## LOC100194026 (Elongation factor Tu) in Zea mays

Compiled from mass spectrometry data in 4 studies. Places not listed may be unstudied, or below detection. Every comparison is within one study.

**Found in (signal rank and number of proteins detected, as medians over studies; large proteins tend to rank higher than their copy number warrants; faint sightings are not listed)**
* root	#860 of 1700 (2 studies, 670 to 1000)
* root (Zea mays with Herbaspirillum seropedicae)	#710 of 1000 (1 study)
* leaf	#970 of 1600 (2 studies, 890 to 1000)

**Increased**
* leaves of popcorn maize seedlings of the osmotic-tolerant inbred line 1824-2; PEG osmotic stress vs control in tolerant line: 1.7x (n=3)